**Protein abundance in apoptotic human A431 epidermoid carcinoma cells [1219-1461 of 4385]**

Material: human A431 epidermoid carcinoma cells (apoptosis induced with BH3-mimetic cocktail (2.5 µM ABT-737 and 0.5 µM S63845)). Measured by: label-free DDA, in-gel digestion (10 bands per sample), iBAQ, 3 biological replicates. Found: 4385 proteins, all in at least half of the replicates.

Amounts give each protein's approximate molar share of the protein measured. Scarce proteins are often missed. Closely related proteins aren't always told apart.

rank	gene	name	share (ppm)	seen in
1219	EIF3G	Eukaryotic translation initiation factor 3 subunit G	81	3/3
1220	PABPN1	Polyadenylate-binding protein 2	81	3/3
1221	TM9SF3	Transmembrane 9 superfamily member 3	80	3/3
1222	SLC67A1	Solute carrier family 67 member A1	80	2/3
1223	SRRT	Serrate RNA effector molecule homolog	80	3/3
1224	NAE1	NEDD8-activating enzyme E1 regulatory subunit	80	3/3
1225	DIAPH1	Protein diaphanous homolog 1	80	3/3
1226	SCCPDH	Saccharopine dehydrogenase-like oxidoreductase	79	3/3
1227	MRPS28	Small ribosomal subunit protein bS1m	79	3/3
1228	KCTD12	BTB/POZ domain-containing protein KCTD12	79	3/3
1229	PLIN3	Perilipin-3	79	3/3
1230	TMSB4X	Thymosin beta-4	79	3/3
1231	CTNND1	Catenin delta-1	78	3/3
1232	ARPC1A	Actin-related protein 2/3 complex subunit 1A	78	3/3
1233	HACD3	Very-long-chain (3R)-3-hydroxyacyl-CoA dehydratase 3	78	3/3
1234	MRPL49	Large ribosomal subunit protein mL49	78	3/3
1235	SPCS3	Signal peptidase complex subunit 3	78	3/3
1236	ALDH1L2	Mitochondrial 10-formyltetrahydrofolate dehydrogenase	78	3/3
1237	FHL2	Four and a half LIM domains protein 2	78	3/3
1238	LAMTOR4	Ragulator complex protein LAMTOR4	78	3/3
1239	PSMB9	Proteasome subunit beta type-9	78	3/3
1240	REEP5	Receptor expression-enhancing protein 5	78	3/3
1241	UPF1	Regulator of nonsense transcripts 1	78	3/3
1242	VMA21	Vacuolar ATPase assembly integral membrane protein VMA21	78	3/3
1243	UBA2	SUMO-activating enzyme subunit 2	78	3/3
1244	PSMB5	Proteasome subunit beta type-5	78	3/3
1245	SPCS1	Signal peptidase complex subunit 1	77	3/3
1246	SCRN1	Secernin-1	77	3/3
1247	EIF4A2	Eukaryotic initiation factor 4A-II	77	3/3
1248	F3	Tissue factor	77	3/3
1249	MTHFD2	Bifunctional methylenetetrahydrofolate dehydrogenase/cyclohydrolase, mitochondrial	77	3/3
1250	CD47	Leukocyte surface antigen CD47	77	3/3
1251	PYCR1	Pyrroline-5-carboxylate reductase 1, mitochondrial	77	3/3
1252	STMN2	Stathmin-2	77	3/3
1253	GALNT2	Polypeptide N-acetylgalactosaminyltransferase 2	76	3/3
1254	ERAP1	Endoplasmic reticulum aminopeptidase 1	76	3/3
1255	SRP19	Signal recognition particle 19 kDa protein	76	3/3
1256	CHMP2A	Charged multivesicular body protein 2a	76	3/3
1257	F11R	Junctional adhesion molecule A	76	3/3
1258	NIBAN2	Protein Niban 2	76	3/3
1259	LBR	Delta(14)-sterol reductase LBR	76	3/3
1260	IFI16	Gamma-interferon-inducible protein 16	76	3/3
1261	RTCA	RNA 3'-terminal phosphate cyclase	76	3/3
1262	HDHD5	Haloacid dehalogenase-like hydrolase domain-containing 5	76	3/3
1263	FBL	rRNA 2'-O-methyltransferase fibrillarin	75	3/3
1264	PFDN6	Prefoldin subunit 6	75	3/3
1265	PYCR2	Pyrroline-5-carboxylate reductase 2	75	3/3
1266	HIBCH	3-hydroxyisobutyryl-CoA hydrolase, mitochondrial	75	3/3
1267	ACAT2	Acetyl-CoA acetyltransferase, cytosolic	75	3/3
1268	DNAJA2	DnaJ homolog subfamily A member 2	75	3/3
1269	UROD	Uroporphyrinogen decarboxylase	75	3/3
1270	MOB1A/MOB1B	MOB kinase activator 1A	75	3/3
1271	BTF3L4	Transcription factor BTF3 homolog 4	75	3/3
1272	SEC62	Translocation protein SEC62	74	3/3
1273	DNAJC7	DnaJ homolog subfamily C member 7	74	3/3
1274	ABHD10	Palmitoyl-protein thioesterase ABHD10, mitochondrial	74	3/3
1275	TOMM5	Mitochondrial import receptor subunit TOM5 homolog	74	3/3
1276	DDX6	Probable ATP-dependent RNA helicase DDX6	74	3/3
1277	NIBAN1	Protein Niban 1	74	3/3
1278	PNPT1	Polyribonucleotide nucleotidyltransferase 1, mitochondrial	73	3/3
1279	NDUFC2/NDUFC2-KCTD14	NADH dehydrogenase [ubiquinone] 1 subunit C2	73	3/3
1280	LACTB2	Endoribonuclease LACTB2	73	3/3
1281	MSH2	DNA mismatch repair protein Msh2	73	3/3
1282	UQCR10	Cytochrome b-c1 complex subunit 9	73	3/3
1283	RPA3	Replication protein A 14 kDa subunit	73	3/3
1284	COX20	Cytochrome c oxidase assembly protein COX20, mitochondrial	72	3/3
1285	PURB	Transcriptional regulator protein Pur-beta	72	3/3
1286	NDUFAB1	Acyl carrier protein, mitochondrial	72	3/3
1287	BROX	BRO1 domain-containing protein BROX	72	3/3
1288	TIAL1	Nucleolysin TIAR	72	3/3
1289	MRPS27	Small ribosomal subunit protein mS27	72	3/3
1290	BRK1	Protein BRICK1	72	3/3
1291	NDUFB3	NADH dehydrogenase [ubiquinone] 1 beta subcomplex subunit 3	72	3/3
1292	RAB13	Ras-related protein Rab-13	72	3/3
1293	PPIL1	Peptidyl-prolyl cis-trans isomerase-like 1	72	3/3
1294	ACO1	Cytoplasmic aconitate hydratase	71	3/3
1295	NDUFA13	NADH dehydrogenase [ubiquinone] 1 alpha subcomplex subunit 13	71	3/3
1296	NT5C	5'(3')-deoxyribonucleotidase, cytosolic type	71	3/3
1297	BAK1	Bcl-2 homologous antagonist/killer	71	3/3
1298	EML2	Echinoderm microtubule-associated protein-like 2	70	3/3
1299	PPAT	Amidophosphoribosyltransferase	70	3/3
1300	ALDH3A2	Aldehyde dehydrogenase family 3 member A2	70	3/3
1301	NHERF1	Na(+)/H(+) exchange regulatory cofactor NHE-RF1	70	3/3
1302	TATDN1	Deoxyribonuclease TATDN1	70	3/3
1303	DCUN1D5	DCN1-like protein 5	70	3/3
1304	SLC25A13	Electrogenic aspartate/glutamate antiporter SLC25A13, mitochondrial	70	3/3
1305	MAOA	Amine oxidase [flavin-containing] A	70	3/3
1306	HSD17B4	Peroxisomal multifunctional enzyme type 2	70	3/3
1307	GNL1	Guanine nucleotide-binding protein-like 1	70	3/3
1308	TSNAX	Translin-associated protein X	70	3/3
1309	ASPH	Aspartyl/asparaginyl beta-hydroxylase	70	3/3
1310	UBE2L6	Ubiquitin/ISG15-conjugating enzyme E2 L6	69	3/3
1311	GPNMB	Transmembrane glycoprotein NMB	69	3/3
1312	MYG1	MYG1 exonuclease	69	3/3
1313	KRT13	Keratin, type I cytoskeletal 13	69	3/3
1314	GCSH	Glycine cleavage system H protein, mitochondrial	69	3/3
1315	CARHSP1	Calcium-regulated heat-stable protein 1	69	3/3
1316	XPOT	Exportin-T	68	3/3
1317	MCCC2	Methylcrotonoyl-CoA carboxylase beta chain, mitochondrial	68	3/3
1318	DHRS7	Dehydrogenase/reductase SDR family member 7	68	3/3
1319	CPOX	Oxygen-dependent coproporphyrinogen-III oxidase, mitochondrial	68	3/3
1320	UNC45A	Protein unc-45 homolog A	68	3/3
1321	YBX3	Y-box-binding protein 3	68	3/3
1322	CLTB	Clathrin light chain B	68	3/3
1323	SCAMP2	Secretory carrier-associated membrane protein 2	68	3/3
1324	NDUFAF2	NADH dehydrogenase [ubiquinone] 1 alpha subcomplex assembly factor 2	68	3/3
1325	DDRGK1	DDRGK domain-containing protein 1	68	3/3
1326	ALDH16A1	Aldehyde dehydrogenase family 16 member A1	68	3/3
1327	KGD4	Alpha-ketoglutarate dehydrogenase component 4	68	3/3
1328	UBE2G2	Ubiquitin-conjugating enzyme E2 G2	68	3/3
1329	THBD	Thrombomodulin	67	3/3
1330	STOM	Stomatin	67	3/3
1331	LRPAP1	Alpha-2-macroglobulin receptor-associated protein	67	3/3
1332	POLE3	DNA polymerase epsilon subunit 3	67	3/3
1333	TWF2	Twinfilin-2	67	3/3
1334	DBNL	Drebrin-like protein	67	3/3
1335	ARL2	ADP-ribosylation factor-like protein 2	67	3/3
1336	SNRPB2	U2 small nuclear ribonucleoprotein B''	67	3/3
1337	NCLN	BOS complex subunit NCLN	67	3/3
1338	CRIP2	Cysteine-rich protein 2	67	3/3
1339	EIF4G2	Eukaryotic translation initiation factor 4 gamma 2	66	3/3
1340	HINT2	Adenosine 5'-monophosphoramidase HINT2	66	3/3
1341	PPFIA1	Liprin-alpha-1	66	3/3
1342	DTD1	D-aminoacyl-tRNA deacylase 1	66	3/3
1343	RMDN1	Regulator of microtubule dynamics protein 1	66	3/3
1344	BET1	BET1 homolog	66	3/3
1345	KRT17	Keratin, type I cytoskeletal 17	66	3/3
1346	PPP1R7	Protein phosphatase 1 regulatory subunit 7	66	3/3
1347	ISOC1	Isochorismatase domain-containing protein 1	65	3/3
1348	MRPL38	Large ribosomal subunit protein mL38	65	3/3
1349	GRB2	Growth factor receptor-bound protein 2	65	3/3
1350	NDUFS2	NADH dehydrogenase [ubiquinone] iron-sulfur protein 2, mitochondrial	65	3/3
1351	ITGA3	Integrin alpha-3	65	3/3
1352	RDX	Radixin	65	3/3
1353	TRMT10C	tRNA methyltransferase 10 homolog C	65	3/3
1354	RPA1	Replication protein A 70 kDa DNA-binding subunit	65	3/3
1355	SEC23A	Protein transport protein Sec23A	65	3/3
1356	TIMM9	Mitochondrial import inner membrane translocase subunit Tim9	64	3/3
1357	CSNK2A1/CSNK2A3	Casein kinase II subunit alpha	64	3/3
1358	LSM4	U6 snRNA-associated Sm-like protein LSm4	64	3/3
1359	MRPS21	Small ribosomal subunit protein bS21m	64	3/3
1360	TMED4	Transmembrane emp24 domain-containing protein 4	64	3/3
1361	CLNS1A	Methylosome subunit pICln	64	3/3
1362	ADSL	Adenylosuccinate lyase	63	3/3
1363	HEBP1	Heme-binding protein 1	63	3/3
1364	GPRC5A	Retinoic acid-induced protein 3	63	3/3
1365	CHRAC1	Chromatin accessibility complex protein 1	63	3/3
1366	ARL3	ADP-ribosylation factor-like protein 3	63	3/3
1367	CNOT9	CCR4-NOT transcription complex subunit 9	63	3/3
1368	MTREX	Exosome RNA helicase MTR4	63	3/3
1369	TMEM14C	Transmembrane protein 14C	63	3/3
1370	PPP3CA	Protein phosphatase 3 catalytic subunit alpha	63	3/3
1371	LAMTOR1	Ragulator complex protein LAMTOR1	62	3/3
1372	TTC1	Tetratricopeptide repeat protein 1	62	3/3
1373	TWF1	Twinfilin-1	62	3/3
1374	DKC1	H/ACA ribonucleoprotein complex subunit DKC1	62	3/3
1375	DHCR24	Delta(24)-sterol reductase	62	3/3
1376	CALU	Calumenin	62	3/3
1377	MTX2	Metaxin-2	62	3/3
1378	BCAT1	Branched-chain-amino-acid aminotransferase, cytosolic	61	3/3
1379	MYDGF	Myeloid-derived growth factor	61	3/3
1380	NAT10	RNA cytidine acetyltransferase	61	3/3
1381	FDXR	NADPH:adrenodoxin oxidoreductase, mitochondrial	61	3/3
1382	UBA52	Ubiquitin-ribosomal protein eL40 fusion protein	61	3/3
1383	TXN2	Thioredoxin, mitochondrial	61	3/3
1384	MTHFD1L	Monofunctional C1-tetrahydrofolate synthase, mitochondrial	61	3/3
1385	PDLIM5	PDZ and LIM domain protein 5	61	3/3
1386	ARF4	ADP-ribosylation factor 4	61	3/3
1387	MYL3	Myosin light chain 3	61	3/3
1388	SELENOF	Selenoprotein F	61	3/3
1389	AP1G1	AP-1 complex subunit gamma-1	60	3/3
1390	FTL	Ferritin light chain	60	3/3
1391	DDX19A	ATP-dependent RNA helicase DDX19A	60	3/3
1392	UBE2K	Ubiquitin-conjugating enzyme E2 K	60	3/3
1393	CHMP3	Charged multivesicular body protein 3	60	3/3
1394	PPP1CC	Serine/threonine-protein phosphatase PP1-gamma catalytic subunit	60	3/3
1395	POLR2L	DNA-directed RNA polymerases I, II, and III subunit RPABC5	60	3/3
1396	HEXB	Beta-hexosaminidase subunit beta	60	3/3
1397	COPS2	COP9 signalosome complex subunit 2	60	3/3
1398	PYCARD	Apoptosis-associated speck-like protein containing a CARD	60	3/3
1399	VPS28	Vacuolar protein sorting-associated protein 28 homolog	60	3/3
1400	FOSL1	Fos-related antigen 1	60	3/3
1401	DYNC1LI2	Cytoplasmic dynein 1 light intermediate chain 2	60	3/3
1402	PFKM	ATP-dependent 6-phosphofructokinase, muscle type	59	3/3
1403	FAM98B	Protein FAM98B	59	3/3
1404	APOO	MICOS complex subunit MIC26	59	3/3
1405	RAB5B	Ras-related protein Rab-5B	59	3/3
1406	IST1	IST1 homolog	59	3/3
1407	PI4K2A	Phosphatidylinositol 4-kinase type 2-alpha	59	3/3
1408	GPX1	Glutathione peroxidase 1	59	3/3
1409	SELENOH	Selenoprotein H	59	3/3
1410	NRAS	GTPase NRas	59	3/3
1411	STAM	Signal transducing adapter molecule 1	59	3/3
1412	ME2	NAD-dependent malic enzyme, mitochondrial	59	3/3
1413	SF3B5	Splicing factor 3B subunit 5	59	3/3
1414	UBE2Z	Ubiquitin-conjugating enzyme E2 Z	59	3/3
1415	AHNAK	Neuroblast differentiation-associated protein AHNAK	59	3/3
1416	AFG3L2	Mitochondrial inner membrane m-AAA protease component AFG3L2	58	3/3
1417	MRPS23	Small ribosomal subunit protein mS23	58	3/3
1418	ZNF706	Zinc finger protein 706	58	3/3
1419	FLII	Protein flightless-1 homolog	58	3/3
1420	MRPS6	Small ribosomal subunit protein bS6m	58	3/3
1421	ARHGEF1	Rho guanine nucleotide exchange factor 1	58	3/3
1422	PBK	Lymphokine-activated killer T-cell-originated protein kinase	58	3/3
1423	MCM7	DNA replication licensing factor MCM7	58	3/3
1424	MRPL44	Large ribosomal subunit protein mL44	58	3/3
1425	CSTF3	Cleavage stimulation factor subunit 3	58	3/3
1426	CTBP1	C-terminal-binding protein 1	58	3/3
1427	MEAK7	MTOR-associated protein MEAK7	58	3/3
1428	SMU1	WD40 repeat-containing protein SMU1	57	3/3
1429	AK1	Adenylate kinase isoenzyme 1	57	3/3
1430	PHPT1	14 kDa phosphohistidine phosphatase	57	3/3
1431	MYO1C	Unconventional myosin-Ic	57	3/3
1432	LZTFL1	Leucine zipper transcription factor-like protein 1	57	3/3
1433	MRPL4	Large ribosomal subunit protein uL4m	57	3/3
1434	CARS2	Probable cysteine--tRNA ligase, mitochondrial	57	3/3
1435	EMD	Emerin	57	3/3
1436	MT2A/MT1M/MT1E/…	Metallothionein-2	57	3/3
1437	PITRM1	Presequence protease, mitochondrial	57	3/3
1438	EXOSC8	Exosome complex component RRP43	57	3/3
1439	ECI2	Enoyl-CoA delta isomerase 2	57	3/3
1440	ACBD3	Golgi resident protein GCP60	57	3/3
1441	COLGALT1	Procollagen galactosyltransferase 1	57	3/3
1442	MRPL40	Large ribosomal subunit protein mL40	57	3/3
1443	STT3A	Dolichyl-diphosphooligosaccharide--protein glycosyltransferase subunit STT3A	57	3/3
1444	NUDT2	Bis(5'-nucleosyl)-tetraphosphatase [asymmetrical]	57	3/3
1445	TSG101	Tumor susceptibility gene 101 protein	56	3/3
1446	PMPCA	Mitochondrial-processing peptidase subunit alpha	56	3/3
1447	PLGRKT	Plasminogen receptor (KT)	56	3/3
1448	TIMM10	Mitochondrial import inner membrane translocase subunit Tim10	56	3/3
1449	ACOT13	Acyl-coenzyme A thioesterase 13	56	3/3
1450	GMFB	Glia maturation factor beta	55	3/3
1451	PARVA	Alpha-parvin	55	3/3
1452	DDX46	Probable ATP-dependent RNA helicase DDX46	55	3/3
1453	MTX1	Metaxin-1	55	3/3
1454	DERL1	Derlin-1	55	3/3
1455	TIMM50	Mitochondrial import inner membrane translocase subunit TIM50	55	3/3
1456	SNRNP200	U5 small nuclear ribonucleoprotein 200 kDa helicase	55	3/3
1457	OGDH	2-oxoglutarate dehydrogenase complex component E1	55	3/3
1458	GAA	Lysosomal alpha-glucosidase	55	3/3
1459	CSTF1	Cleavage stimulation factor subunit 1	55	3/3
1460	CREG1	Protein CREG1	55	3/3
1461	AP3S1	AP-3 complex subunit sigma-1	55	3/3